**Chelatase (MSMEG_2615) in Mycolicibacterium smegmatis [A0QVL4]**

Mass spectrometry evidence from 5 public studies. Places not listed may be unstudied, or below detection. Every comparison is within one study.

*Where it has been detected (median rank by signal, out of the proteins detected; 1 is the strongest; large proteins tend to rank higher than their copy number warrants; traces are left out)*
  cultured cells | no. 1500 of 3600 (5 studies, 960 to 1600)

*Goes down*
  ΔaltRP deletion vs ΔaltRP complemented with the altRP operon, zinc-limited — cell lysates of Mycolicibacterium smegmatis mc2155 cultured in Sauton's medium without zinc supplementation — 2.1-fold (n=5)
  ΔaltRP deletion vs ΔaltRP complemented with the altRP operon, zinc-limited — ribosomes purified by sucrose cushion from Mycolicibacterium smegmatis mc2155 cultured in Sauton's medium without zinc supplementation — 2.3-fold (n=5)